== Os07g0562700 (Chlorophyll a-b binding protein, chloroplastic) in Oryza sativa [Q6ZF30] ==

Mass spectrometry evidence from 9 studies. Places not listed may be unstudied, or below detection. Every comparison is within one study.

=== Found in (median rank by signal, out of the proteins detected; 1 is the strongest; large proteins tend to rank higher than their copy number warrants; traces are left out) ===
- leaf — rank 120 of 6800 (6 studies, 30 to 1900)
- shoot (Oryza sativa with Rhizoctonia solani) — rank 100 of 4300 (1 study)
- shoot — rank 120 of 4300 (1 study)
- leaf (Oryza sativa with Schizotetranychus oryzae) — rank 65 of 510 (1 study)
- seedling — rank 1200 of 4200 (1 study)
- seed — rank 1700 of 6000 (1 study)

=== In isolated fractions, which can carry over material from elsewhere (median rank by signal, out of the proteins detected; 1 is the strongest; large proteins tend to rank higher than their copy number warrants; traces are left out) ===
- chloroplasts, membranes — rank 18 of 440 (1 study)
- shoot, extracellular vesicles (Oryza sativa with Rhizoctonia solani) — rank 66 of 3300 (1 study)
- shoot, extracellular vesicles — rank 140 of 3900 (1 study)

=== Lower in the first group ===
- Schizotetranychus oryzae infestation vs control, in leaves of greenhouse-grown Oryza sativa cv. Nipponbare plants: 1.6-fold (n=3)

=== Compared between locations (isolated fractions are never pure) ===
- seed vs leaf, in Oryza sativa: 5.9-fold lower (n=3)